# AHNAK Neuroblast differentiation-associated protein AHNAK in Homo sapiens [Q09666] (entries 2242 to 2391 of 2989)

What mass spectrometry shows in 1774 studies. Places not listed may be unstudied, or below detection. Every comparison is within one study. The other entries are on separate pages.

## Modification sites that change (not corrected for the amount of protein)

  S5214 phosphorylation (Q09666): human DLD-1 cells | 10% serum (10 min) vs untreated | 1.6x higher (n=4)
  S5261 phosphorylation (Q09666): human HaCaT cells | 10% serum (10 min) vs untreated | 2.3x higher (n=4)
  S5261 phosphorylation (Q09666): human retinal pigment epithelial cells | okadaic acid vs untreated | 3.8x higher (n=3)
  S5261 phosphorylation (Q09666): CMAS knockout THP-1 macrophages stimulated with LPS | lipid-tethered Siglec-9 glycopolypeptide vs vehicle, both with LPS for 5 min | 1.8x higher (n=3)
  S5279 phosphorylation (Q09666): human HaCaT cells | 10% serum (10 min) vs untreated | 2.6x higher (n=4)
  S5279 phosphorylation (Q09666): human ML-1 cells | 10% serum (10 min) vs untreated | 2.9x higher (n=4)
  S5293 phosphorylation (Q09666): human BT-474 cells | 10% serum (10 min) vs untreated | 2.2x lower (n=4)
  S5293 phosphorylation (Q09666): human cardiac myocytes (HCM) in culture | 10% serum (10 min) vs untreated | 1.6x lower (n=4)
  S5293 phosphorylation (Q09666): human DLD-1 cells | 10% serum (10 min) vs untreated | 1.6x lower (n=4)
  S5293 phosphorylation (Q09666): human HaCaT cells | 10% serum (10 min) vs untreated | 1.9x lower (n=4)
  S5293 phosphorylation (Q09666): human RPE1 epithelial cells | DYRK1B-SFB overexpression (doxycycline, 36 h) vs DYRK1B control line | 1.4x higher (n=2)
  S5298 phosphorylation (Q09666): human OVCAR5 ovarian cancer cells | cisplatin for 24 h vs untreated, V5-CT45 cells | quantified only in CT45 untreated (n=4)
  S5298 phosphorylation (Q09666): differentiated human SGBS adipocytes at day 12 | 2 µM rosiglitazone vs solvent control | quantified only in rosiglitazone (n=4)
  S5310 phosphorylation (Q09666): human cardiac myocytes (HCM) in culture | 10% serum (10 min) vs untreated | 2.3x lower (n=4)
  S5310 phosphorylation (Q09666): human PANC-1 pancreatic carcinoma cells | vvDD-IL2 vaccinia virus infection vs mock | 1.8x lower (n=4)
  S5318 phosphorylation (Q09666): human cardiac myocytes (HCM) in culture | 10% serum (10 min) vs untreated | 1.6x lower (n=4)
  S5318 phosphorylation (Q09666): human HaCaT cells | 10% serum (10 min) vs untreated | 2.2x higher (n=4)
  S5318 phosphorylation (Q09666): human skin-derived mast cells cultured from skin | SCF (8 min) vs untreated | 2.1x lower (n=3)
  S5318 phosphorylation (Q09666): human skin-derived mast cells cultured from foreskin tissue | SCF (8 min) vs untreated | 2.1x lower (n=3)
  S5321 phosphorylation (Q09666): human RPE-1 retinal pigment epithelial cells | DYRK1A(WT)-SFB overexpression vs parental | 2x lower (n=4)
  S5321 phosphorylation (Q09666): human RPE-1 retinal pigment epithelial cells | kinase-dead DYRK1A(K188R)-SFB vs wild-type DYRK1A-SFB overexpression | 2x higher (n=4)
  S5332 phosphorylation (Q09666): human HCT116 cells | Salmonella infection (2 h) vs uninfected | 1.8x lower (n=3)
  S5332 phosphorylation (Q09666): human PANC-1 pancreatic carcinoma cells | vvDD-IL2 vaccinia virus infection vs mock | 1.4x higher (n=4)
  S5377 phosphorylation (Q09666): human HaCaT cells | 10% serum (10 min) vs untreated | 4.6x lower (n=4)
  S5386 phosphorylation (Q09666): human DLD-1 cells | 10% serum (10 min) vs untreated | 6.7x higher (n=4)
  S5386 phosphorylation (Q09666): human HaCaT cells | 10% serum (10 min) vs untreated | 3.4x higher (n=4)
  S5386 phosphorylation (Q09666): human HepG2 cells | 10% serum (10 min) vs untreated | 22x higher (n=4)
  S5386 phosphorylation (Q09666): human ML-1 cells | 10% serum (10 min) vs untreated | 3.5x higher (n=4)
  S5386 phosphorylation (Q09666): human WM239a melanoma cells stably expressing BRAF V600E | trametinib (1 µM, 2 h) vs DMSO | 2.2x lower (n=4)
  S539 phosphorylation (Q09666): human BT-474 cells | 10% serum (10 min) vs untreated | 1.5x lower (n=4)
  S539 phosphorylation (Q09666): human OVCAR5 ovarian cancer cells | cisplatin for 24 h vs untreated, V5 control cells | 2.5x lower (n=4)
  S539 phosphorylation (Q09666): human OVCAR5 ovarian cancer cells | cisplatin for 24 h vs untreated, V5-CT45 cells | 2.8x lower (n=4)
  S539 phosphorylation (Q09666): human PANC-1 pancreatic carcinoma cells | vvDD-IL2 vaccinia virus infection vs mock | 1.4x lower (n=4)
  S5393 phosphorylation (Q09666): human cardiac myocytes (HCM) in culture | 10% serum (10 min) vs untreated | 1.5x higher (n=4)
  S5393 phosphorylation (Q09666): human DLD-1 cells | 10% serum (10 min) vs untreated | 1.6x higher (n=4)
  S5393 phosphorylation (Q09666): human HaCaT cells | 10% serum (10 min) vs untreated | 1.6x higher (n=4)
  S5393 phosphorylation (Q09666): human ML-1 cells | 10% serum (10 min) vs untreated | 1.9x higher (n=4)
  S5393 phosphorylation (Q09666): human PANC-1 pancreatic carcinoma cells | vvDD-IL2 vaccinia virus infection vs mock | 1.3x higher (n=4)
  S5393 phosphorylation (Q09666): human retinal pigment epithelial cells | okadaic acid vs untreated | 6.2x higher (n=3)
  S5393 phosphorylation (Q09666): differentiated human SGBS adipocytes at day 12 vs human SGBS preadipocytes | differentiated adipocytes (solvent) vs preadipocytes | 3.5x higher (n=4)
  S5397 phosphorylation (Q09666): human retinal pigment epithelial cells | USP7 inhibitor (4 h) vs untreated | 1.6x higher (n=2)
  S5397 phosphorylation (Q09666): human retinal pigment epithelial cells | okadaic acid vs untreated | 1.8x higher (n=3)
  S5397 phosphorylation (Q09666): differentiated human SGBS adipocytes at day 12 vs human SGBS preadipocytes | differentiated adipocytes (solvent) vs preadipocytes | quantified only in solvent (n=4)
  S5397 phosphorylation (Q09666): human SW837 colorectal cancer cells | MRTX1257 (24 h) vs DMSO | 1.4x higher (n=4)
  S5400 phosphorylation (Q09666): human A549 cells | HBSS starvation (1 h) vs fed DMEM | 2x higher (n=6)
  S5400 phosphorylation (Q09666): human BT-474 cells | 10% serum (10 min) vs untreated | 3.1x lower (n=4)
  S5400 phosphorylation (Q09666): human HCT116 cells | Salmonella infection (30 min) vs uninfected | 1.9x lower (n=3)
  S5400 phosphorylation (Q09666): human HCT116 cells | Salmonella infection (2 h) vs uninfected | 1.9x lower (n=3)
  S5400 phosphorylation (Q09666): human MDA-MB-231 breast cancer cells | 500 nM HSND80 (24 h) vs DMSO | 2.5x higher (n=4)
  S5400 phosphorylation (Q09666): human MIA PaCa-2 cells | 10% serum (10 min) vs untreated | 1.8x lower (n=4)
  S5400 phosphorylation (Q09666): human OVCAR5 ovarian cancer cells | cisplatin for 24 h vs untreated, V5 control cells | 3.8x lower (n=4)
  S5400 phosphorylation (Q09666): human OVCAR5 ovarian cancer cells | cisplatin for 24 h vs untreated, V5-CT45 cells | 8.3x lower (n=4)
  S5400 phosphorylation (Q09666): human PANC-1 pancreatic carcinoma cells | vvDD-IL2 vaccinia virus infection vs mock | 1.4x lower (n=4)
  S5400 phosphorylation (Q09666): human retinal pigment epithelial cells | USP7 inhibitor (4 h) vs untreated | 1.9x higher (n=2)
  S5400 phosphorylation (Q09666): human retinal pigment epithelial cells | okadaic acid vs untreated | 5.3x higher (n=3)
  S5400 phosphorylation (Q09666): human RPE1 epithelial cells | DYRK1B-SFB overexpression (doxycycline, 36 h) vs DYRK1B control line | 1.4x lower (n=2)
  S5400 phosphorylation (Q09666): human skin-derived mast cells cultured from skin | SCF (8 min) vs untreated | 2.1x higher (n=3)
  S5400 phosphorylation (Q09666): human skin-derived mast cells cultured from skin | SCF (30 min) vs untreated | 2.1x higher (n=3)
  S5400 phosphorylation (Q09666): human skin-derived mast cells cultured from foreskin tissue | SCF (8 min) vs untreated | 2.1x higher (n=3)
  S5400 phosphorylation (Q09666): human skin-derived mast cells cultured from foreskin tissue | SCF (30 min) vs untreated | 2.1x higher (n=3)
  S5400 phosphorylation (Q09666): human SW-480 colorectal adenocarcinoma cells | LB-100 (4 µM, 12 h) vs untreated | 1.9x higher (n=4)
  S5400 phosphorylation (Q09666): CMAS knockout THP-1 macrophages stimulated with LPS | lipid-tethered Siglec-9 glycopolypeptide vs vehicle, both with LPS for 5 min | 1.3x lower (n=3)
  S5414 phosphorylation (Q09666): human BT-474 cells | 10% serum (10 min) vs untreated | 3.8x lower (n=4)
  S5418 phosphorylation (Q09666): human cardiac myocytes (HCM) in culture | 10% serum (10 min) vs untreated | 4.1x lower (n=4)
  S5418 phosphorylation (Q09666): human DLD-1 cells | 10% serum (10 min) vs untreated | 4.6x lower (n=4)
  S5418 phosphorylation (Q09666): human HaCaT cells | 10% serum (10 min) vs untreated | 43x lower (n=4)
  S5430 phosphorylation (Q09666): human cardiac myocytes (HCM) in culture | 10% serum (10 min) vs untreated | 3x higher (n=4)
  S5430 phosphorylation (Q09666): human OVCAR5 ovarian cancer cells | cisplatin for 24 h vs untreated, V5-CT45 cells | 1.6x lower (n=4)
  S5430 phosphorylation (Q09666): human OVCAR-8 ovarian cancer cells | brigatinib (2.5 µM, 24 h) vs untreated | 1.5x lower (n=3)
  S5448 phosphorylation (Q09666): human 5637 bladder cancer cells | hypoxia and glucose deprivation vs normoxia and glucose-replete | 4.2x higher (n=3)
  S5448 phosphorylation (Q09666): human 59M ovarian cancer cells | CT45 siRNA vs control siRNA, carboplatin | 1.7x lower (n=4)
  S5448 phosphorylation (Q09666): human cardiac organoids derived from pluripotent stem cells in culture | mavacamten vs DMSO control | 2x lower (n=4)
  S5448 phosphorylation (Q09666): human cardiac organoids derived from pluripotent stem cells in culture | nifedipine vs DMSO control | 1.8x lower (n=4)
  S5448 phosphorylation (Q09666): human cardiac myocytes (HCM) in culture | 10% serum (10 min) vs untreated | 2.3x higher (n=4)
  S5448 phosphorylation (Q09666): human primary CD8+ T cells | prostaglandin E2 vs untreated | 3.8x higher (n=5)
  S5448 phosphorylation (Q09666): human coronary artery endothelial cells in culture | VEGFA (15 min) vs untreated | 6.4x lower (n=4)
  S5448 phosphorylation (Q09666): human H1944 lung adenocarcinoma cells grown after hormone deprivation | hydrocortisone (2.75 µM, 48 h) vs vehicle | 5.3x higher (n=3)
  S5448 phosphorylation (Q09666): human HCT116 cells | Salmonella infection (30 min) vs uninfected | 2.8x higher (n=3)
  S5448 phosphorylation (Q09666): human HCT116 cells | Salmonella infection for 2 h vs 30 min | 2.2x lower (n=3)
  S5448 phosphorylation (Q09666): left ventricle myocardium of adult humans | advanced heart failure vs non-failing control | 2.2x higher (n=8)
  S5448 phosphorylation (Q09666): human foreskin fibroblast HFF-1 cells | monkeypox virus infection (12 h) vs mock | 1.7x lower (n=5)
  S5448 phosphorylation (Q09666): human foreskin fibroblast HFF-1 cells | monkeypox virus infection (24 h) vs mock | 2.7x lower (n=5)
  S5448 phosphorylation (Q09666): human OE19 oesophageal adenocarcinoma cells | lapatinib (24 h) vs DMSO | 3.1x higher (n=3)
  S5448 phosphorylation (Q09666): human OVCAR5 ovarian cancer cells | cisplatin for 24 h vs untreated, V5 control cells | 1.8x lower (n=4)
  S5448 phosphorylation (Q09666): human OVCAR5 ovarian cancer cells | cisplatin for 24 h vs untreated, V5-CT45 cells | 4.9x lower (n=4)
  S5448 phosphorylation (Q09666): human RPE1 epithelial cells | DYRK1B-SFB overexpression (doxycycline, 36 h) vs DYRK1B control line | 1.6x higher (n=2)
  S5448 phosphorylation (Q09666): human RPE-1 retinal pigment epithelial cells | DYRK1A(WT)-SFB overexpression vs parental | 1.7x higher (n=4)
  S5448 phosphorylation (Q09666): human RPE-1 retinal pigment epithelial cells | kinase-dead DYRK1A(K188R)-SFB vs wild-type DYRK1A-SFB overexpression | 1.6x lower (n=4)
  S5448 phosphorylation (Q09666): human SH-SY5Y neuroblastoma cells, serum-starved for 4 h | insulin (10 nM, 15 min) vs unstimulated | 1.6x higher (n=5)
  S5448 phosphorylation (Q09666): human SH-SY5Y neuroblastoma cells, serum-starved for 4 h | IGF-1 (10 nM, 15 min) vs unstimulated | 2.1x higher (n=6)
  S5448 phosphorylation (Q09666): human SH-SY5Y neuroblastoma cells, serum-starved for 4 h | 1Ins analog (10 nM, 15 min) vs unstimulated | 2.3x higher (n=6)
  S5448 phosphorylation (Q09666): human skin-derived mast cells cultured from skin | SCF (8 min) vs untreated | 5.9x higher (n=3)
  S5448 phosphorylation (Q09666): human skin-derived mast cells cultured from skin | SCF (30 min) vs untreated | 6.3x higher (n=3)
  S5448 phosphorylation (Q09666): human skin-derived mast cells cultured from foreskin tissue | SCF (8 min) vs untreated | 5.9x higher (n=3)
  S5448 phosphorylation (Q09666): human skin-derived mast cells cultured from foreskin tissue | SCF (30 min) vs untreated | 6.3x higher (n=3)
  S5448 phosphorylation (Q09666): human SW837 colorectal cancer cells | MRTX1257 (24 h) vs DMSO | 1.3x higher (n=4)
  S5464 phosphorylation (Q09666): human retinal pigment epithelial cells | okadaic acid vs untreated | 6.1x higher (n=3)
  S5500 phosphorylation (Q09666): human DLD-1 cells | 10% serum (10 min) vs untreated | 16x lower (n=4)
  S5519 phosphorylation (Q09666): human HCT116 cells | Salmonella infection (30 min) vs uninfected | 2.6x higher (n=3)
  S5519 phosphorylation (Q09666): human HCT116 cells | Salmonella infection for 2 h vs 30 min | 1.9x lower (n=3)
  S5519 phosphorylation (Q09666): human OVCAR5 ovarian cancer cells | cisplatin for 24 h vs untreated, V5-CT45 cells | 2x lower (n=4)
  S5519 phosphorylation (Q09666): human retinal pigment epithelial cells | USP7 inhibitor (4 h) vs untreated | 1.5x higher (n=2)
  S5519 phosphorylation (Q09666): human retinal pigment epithelial cells | okadaic acid vs untreated | 4.6x higher (n=3)
  S5530 phosphorylation (Q09666): human BT-474 cells | 10% serum (10 min) vs untreated | 2.7x lower (n=4)
  S5530 phosphorylation (Q09666): human RPE1 epithelial cells | DYRK1B-SFB overexpression (doxycycline, 36 h) vs DYRK1B control line | 1.3x higher (n=2)
  S5530 phosphorylation (Q09666): human skin-derived mast cells cultured from skin | SCF (8 min) vs untreated | 1.8x higher (n=3)
  S5530 phosphorylation (Q09666): human skin-derived mast cells cultured from foreskin tissue | SCF (8 min) vs untreated | 1.8x higher (n=3)
  S5542 phosphorylation (Q09666): human HaCaT cells | 10% serum (10 min) vs untreated | 4.5x higher (n=4)
  S5542 phosphorylation (Q09666): human RPE-1 retinal pigment epithelial cells | DYRK1A(WT)-SFB overexpression vs parental | 1.4x lower (n=4)
  S5542 phosphorylation (Q09666): human RPE-1 retinal pigment epithelial cells | kinase-dead DYRK1A(K188R)-SFB vs wild-type DYRK1A-SFB overexpression | 1.7x higher (n=4)
  S5552 phosphorylation (Q09666): human cardiac myocytes (HCM) in culture | 10% serum (10 min) vs untreated | 1.5x higher (n=4)
  S5552 phosphorylation (Q09666): human HCT116 cells | Salmonella infection (30 min) vs uninfected | 6.4x higher (n=3)
  S5552 phosphorylation (Q09666): human HCT116 cells | Salmonella infection (2 h) vs uninfected | 3.3x higher (n=3)
  S5552 phosphorylation (Q09666): human HCT116 cells | Salmonella infection for 2 h vs 30 min | 2x lower (n=3)
  S5552 phosphorylation (Q09666): human foreskin fibroblast HFF-1 cells | monkeypox virus infection (24 h) vs mock | 4x higher (n=5)
  S5552 phosphorylation (Q09666): human MIA PaCa-2 pancreatic cancer cells | MRTX1257 (24 h) vs DMSO | 1.6x lower (n=4)
  S5552 phosphorylation (Q09666): human PANC-1 pancreatic carcinoma cells | vvDD-IL2 vaccinia virus infection vs mock | 2x higher (n=4)
  S5552 phosphorylation (Q09666): human retinal pigment epithelial cells | USP7 inhibitor (2 h) vs untreated | 1.9x higher (n=3)
  S5552 phosphorylation (Q09666): human retinal pigment epithelial cells | USP7 inhibitor (4 h) vs untreated | 3.2x higher (n=2)
  S5552 phosphorylation (Q09666): human retinal pigment epithelial cells | okadaic acid vs untreated | 3.3x higher (n=3)
  S5552 phosphorylation (Q09666): human RPE1 epithelial cells | DYRK1B-SFB overexpression (doxycycline, 36 h) vs DYRK1B control line | 2.8x lower (n=2)
  S5552 phosphorylation (Q09666): human RPE-1 retinal pigment epithelial cells | DYRK1A(WT)-SFB overexpression vs parental | 1.4x lower (n=4)
  S5552 phosphorylation (Q09666): human RPE-1 retinal pigment epithelial cells | kinase-dead DYRK1A(K188R)-SFB vs wild-type DYRK1A-SFB overexpression | 1.6x higher (n=4)
  S5552 phosphorylation (Q09666): human skin-derived mast cells cultured from skin | SCF (8 min) vs untreated | 3.2x higher (n=3)
  S5552 phosphorylation (Q09666): human skin-derived mast cells cultured from skin | SCF (30 min) vs untreated | 6.9x higher (n=3)
  S5552 phosphorylation (Q09666): human skin-derived mast cells cultured from foreskin tissue | SCF (8 min) vs untreated | 3.2x higher (n=3)
  S5552 phosphorylation (Q09666): human skin-derived mast cells cultured from foreskin tissue | SCF (30 min) vs untreated | 6.9x higher (n=3)
  S5552 phosphorylation (Q09666): CMAS knockout THP-1 macrophages stimulated with LPS | lipid-tethered Siglec-9 glycopolypeptide vs vehicle, both with LPS for 5 min | 4.9x higher (n=3)
  S5555 phosphorylation (Q09666): human retinal pigment epithelial cells | okadaic acid vs untreated | 3x higher (n=3)
  S5555 phosphorylation (Q09666): human RPE-1 retinal pigment epithelial cells | DYRK1A(WT)-SFB overexpression vs parental | 1.4x lower (n=4)
  S5577 phosphorylation (Q09666): human cardiac myocytes (HCM) in culture | 10% serum (10 min) vs untreated | 2.1x lower (n=4)
  S5577 phosphorylation (Q09666): human DLD-1 cells | 10% serum (10 min) vs untreated | 1.9x lower (n=4)
  S5577 phosphorylation (Q09666): human NCI-H358 lung cancer cells | MRTX1257 (24 h) vs DMSO | 1.4x higher (n=4)
  S5577 phosphorylation (Q09666): human HaCaT cells | 10% serum (10 min) vs untreated | 1.7x lower (n=4)
  S5577 phosphorylation (Q09666): human ML-1 cells | 10% serum (10 min) vs untreated | 1.9x lower (n=4)
  S5577 phosphorylation (Q09666): human OVCAR5 ovarian cancer cells | cisplatin for 24 h vs untreated, V5-CT45 cells | 4.1x lower (n=4)
  S5577 phosphorylation (Q09666): human U251 glioblastoma cells | 10 µM L41 (72 h) vs untreated | 2x higher (n=4)
  S5582 phosphorylation (Q09666): human RPE-1 retinal pigment epithelial cells | kinase-dead DYRK1A(K188R)-SFB vs wild-type DYRK1A-SFB overexpression | 1.6x higher (n=4)
  S5589 phosphorylation (Q09666): human A549 cells | HBSS starvation (1 h) vs fed DMEM | 2.2x higher (n=6)
  S5589 phosphorylation (Q09666): human BT-474 cells | 10% serum (10 min) vs untreated | 3.5x lower (n=4)
  S5589 phosphorylation (Q09666): human OVCAR5 ovarian cancer cells | cisplatin for 24 h vs untreated, V5 control cells | 2.9x lower (n=4)
  S5589 phosphorylation (Q09666): human OVCAR5 ovarian cancer cells | cisplatin for 24 h vs untreated, V5-CT45 cells | 7.7x lower (n=4)
  S5589 phosphorylation (Q09666): human PANC-1 pancreatic carcinoma cells | vvDD-IL2 vaccinia virus infection vs mock | 1.3x lower (n=4)
  S5589 phosphorylation (Q09666): human RPE1 epithelial cells | DYRK1B-SFB overexpression (doxycycline, 36 h) vs DYRK1B control line | 1.5x higher (n=2)
  S5589 phosphorylation (Q09666): human RPE-1 retinal pigment epithelial cells | DYRK1A(WT)-SFB overexpression vs parental | 1.6x lower (n=4)
  S5589 phosphorylation (Q09666): human RPE-1 retinal pigment epithelial cells | kinase-dead DYRK1A(K188R)-SFB vs wild-type DYRK1A-SFB overexpression | 1.6x higher (n=4)
  S5589 phosphorylation (Q09666): human skin-derived mast cells cultured from skin | SCF (8 min) vs untreated | 2.1x higher (n=3)
  S5589 phosphorylation (Q09666): human skin-derived mast cells cultured from skin | SCF (30 min) vs untreated | 2x higher (n=3)
  S5589 phosphorylation (Q09666): human skin-derived mast cells cultured from foreskin tissue | SCF (8 min) vs untreated | 2.1x higher (n=3)
  S5589 phosphorylation (Q09666): human skin-derived mast cells cultured from foreskin tissue | SCF (30 min) vs untreated | 2x higher (n=3)